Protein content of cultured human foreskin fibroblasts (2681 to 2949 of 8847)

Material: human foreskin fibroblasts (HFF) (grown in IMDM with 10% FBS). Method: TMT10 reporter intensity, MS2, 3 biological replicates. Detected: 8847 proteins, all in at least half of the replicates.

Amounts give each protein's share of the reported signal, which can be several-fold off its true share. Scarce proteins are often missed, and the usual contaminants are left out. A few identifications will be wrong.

SNRPB: 93 ppm; GNPNAT1: 93 ppm; NDUFV2: 93 ppm; TSC2: 93 ppm; MRPL1: 93 ppm; UBE2Z: 93 ppm; LRRC8A: 93 ppm; SLC12A2: 93 ppm; PYCARD: 93 ppm; SYNC: 93 ppm; CEP290: 92 ppm; CHAF1A: 92 ppm; RRP15: 92 ppm; MICAL2: 92 ppm; MRPL39: 92 ppm; MAP3K7: 92 ppm; VWA5A: 92 ppm; KIF20B: 92 ppm; AAMDC: 92 ppm; TAB1: 92 ppm; PAK1: 92 ppm; UBE2V2: 92 ppm; RMDN3: 92 ppm; SIRT1: 92 ppm; CORO7-PAM16: 92 ppm; MT-CO2: 92 ppm; VPS39: 92 ppm; CXADR: 92 ppm; GTPBP1: 92 ppm.
DYM: 92 ppm; NCOA5: 92 ppm; COPS7A: 91 ppm; SZRD1: 91 ppm; SRGAP2: 91 ppm; GLTP: 91 ppm; PIP4K2C: 91 ppm; POLE: 91 ppm; TPMT: 91 ppm; ABCB7: 91 ppm; LARP7: 91 ppm; PPP2R5A: 91 ppm; BUB1: 91 ppm; JARID2: 91 ppm; UTP4: 91 ppm; MRTO4: 91 ppm; DDX56: 91 ppm; RASAL2: 91 ppm; BLTP3B: 91 ppm; IRF2BPL: 91 ppm; COBLL1: 91 ppm; BCAM: 91 ppm; MAPK14: 91 ppm; MRPL15: 91 ppm; NACC1: 91 ppm; LSM14B: 91 ppm; SRBD1: 90 ppm; ANP32A: 90 ppm; LRRC41: 90 ppm.
LAMA4: 90 ppm; DAP: 90 ppm; WDR46: 90 ppm; CNBP: 90 ppm; GLYR1: 90 ppm; N4BP1: 90 ppm; CBS: 90 ppm; RABGEF1: 90 ppm; RAB31: 90 ppm; MAVS: 90 ppm; BCL9L: 90 ppm; MED1: 90 ppm; PCF11: 90 ppm; PPP6R1: 90 ppm; COPS6: 90 ppm; PPP3R1: 90 ppm; DYNLL1: 90 ppm; CRKL: 90 ppm; CHMP5: 90 ppm; KIDINS220: 90 ppm; SMPD4: 90 ppm; TCEAL5: 90 ppm; ACP1: 90 ppm; DOCK11: 90 ppm; UTP11: 89 ppm; MX1: 89 ppm; H0YHG0 (DnaJ homolog subfamily C member 14): 89 ppm; QSER1: 89 ppm; RICTOR: 89 ppm.
ECD: 89 ppm; IGF1R: 89 ppm; DIMT1: 89 ppm; TRAM1: 89 ppm; RBPMS: 89 ppm; ZC2HC1A: 89 ppm; DDI2: 89 ppm; FN3KRP: 89 ppm; UCK2: 89 ppm; TK1: 89 ppm; PKD2: 89 ppm; ARAP1: 89 ppm; NFKB2: 89 ppm; COG3: 89 ppm; RMDN1: 89 ppm; ANKRD13A: 89 ppm; CYP51A1: 89 ppm; SLC35B2: 88 ppm; VPS28: 88 ppm; KIFC1: 88 ppm; NR3C1: 88 ppm; FHL3: 88 ppm; LSM14A: 88 ppm; CECR2: 88 ppm; NUP210: 88 ppm; CD47: 88 ppm; MYL9: 88 ppm; GLUL: 88 ppm; IMPA1: 88 ppm.
NEDD4L: 88 ppm; URB1: 88 ppm; CSTF2: 88 ppm; CHMP4A: 88 ppm; PARP14: 88 ppm; RRP9: 88 ppm; RACGAP1: 88 ppm; PGRMC2: 88 ppm; MRPL45: 88 ppm; PMS1: 88 ppm; VPS51: 88 ppm; LSG1: 88 ppm; OLFML3: 88 ppm; RIGI: 88 ppm; TUBGCP3: 88 ppm; METTL13: 87 ppm; CNOT4: 87 ppm; TECR: 87 ppm; MTCL2: 87 ppm; NT5DC1: 87 ppm; DHPS: 87 ppm; RABL6: 87 ppm; AS3MT: 87 ppm; MIPEP: 87 ppm; THYN1: 87 ppm; WASL: 87 ppm; TAOK2: 87 ppm; TENM4: 87 ppm; EIF4E: 87 ppm.
ATP5MG: 87 ppm; ACBD5: 87 ppm; VAC14: 86 ppm; PAWR: 86 ppm; MID1: 86 ppm; USP4: 86 ppm; LNPEP: 86 ppm; CHMP2A: 86 ppm; FTH1: 86 ppm; SH3BP1: 86 ppm; LZTFL1: 86 ppm; RTF2: 86 ppm; EMC8: 86 ppm; TIMM50: 86 ppm; MAP3K4: 86 ppm; SLC30A1: 86 ppm; EXOC6B: 86 ppm; CNPY3: 86 ppm; PRKD2: 86 ppm; CDK13: 86 ppm; HSPBP1: 86 ppm; ZNF281: 86 ppm; PPP1R12C: 86 ppm; VPS41: 86 ppm; NSD1: 86 ppm; PPWD1: 86 ppm; BPGM: 86 ppm; AP3S1: 86 ppm; OTUD4: 86 ppm.
CNOT2: 85 ppm; BLM: 85 ppm; RASA3: 85 ppm; ATAD1: 85 ppm; DDR2: 85 ppm; ASCC1: 85 ppm; UBA5: 85 ppm; COPZ2: 85 ppm; SEPTIN10: 85 ppm; MXRA7: 85 ppm; WDR82: 85 ppm; ZNF598: 85 ppm; PPP1CA: 85 ppm; NECTIN2: 85 ppm; GUK1: 85 ppm; ARID3A: 85 ppm; S100A16: 85 ppm; ARMCX1: 85 ppm; NDUFB6: 85 ppm; AIP: 85 ppm; ARFGAP1: 85 ppm; RPL27A: 85 ppm; DNMT3A: 85 ppm; TRUB1: 85 ppm; PTCD3: 85 ppm; HSPA14: 85 ppm; KIF5C: 84 ppm; PITHD1: 84 ppm; SETD2: 84 ppm.
PSME3IP1: 84 ppm; RBPJ: 84 ppm; STX4: 84 ppm; PLPBP: 84 ppm; SEH1L: 84 ppm; SETDB1: 84 ppm; WDR77: 84 ppm; PIEZO1: 84 ppm; POLR1B: 84 ppm; LCMT1: 84 ppm; PODXL: 84 ppm; OGFOD1: 84 ppm; NUB1: 84 ppm; C19orf47: 84 ppm; YTHDC2: 84 ppm; NIPSNAP1: 84 ppm; SQSTM1: 84 ppm; C1GALT1C1: 84 ppm; CARMIL1: 84 ppm; CHD2: 84 ppm; NID1: 84 ppm; NUF2: 84 ppm; MTCL1: 83 ppm; PDPK1/PDPK2P: 83 ppm; NDUFAB1: 83 ppm; MORC2: 83 ppm; SAP30BP: 83 ppm; SPIN1: 83 ppm; SUMF2: 83 ppm.
ITSN2: 83 ppm; HEATR5A: 83 ppm; SUOX: 83 ppm; PEX19/DCAF8: 83 ppm; GOLPH3: 83 ppm; SORBS3: 83 ppm; DIABLO: 83 ppm; COMMD6: 83 ppm; ALG1: 83 ppm; MPZL1: 83 ppm; SEC61B: 83 ppm; LIMD1: 83 ppm; FCHO2: 83 ppm; OCRL: 83 ppm; ATP6V1D: 83 ppm; KMT2D: 83 ppm; POSTN: 82 ppm; ALDOB: 82 ppm; PABPN1: 82 ppm; CSNK1E: 82 ppm; MLH1: 82 ppm; SCAMP3: 82 ppm; OSGEP: 82 ppm; NEPRO: 82 ppm; PPAN: 82 ppm; SPINT1: 82 ppm; FXR2: 82 ppm; NMRAL1: 82 ppm; TPP1: 82 ppm.
MKRN2: 82 ppm; PHAX: 82 ppm; PCCA: 82 ppm; GM2A: 82 ppm; TRAPPC4: 82 ppm; GALK1: 82 ppm; SLC2A1: 82 ppm; HSPE1: 82 ppm.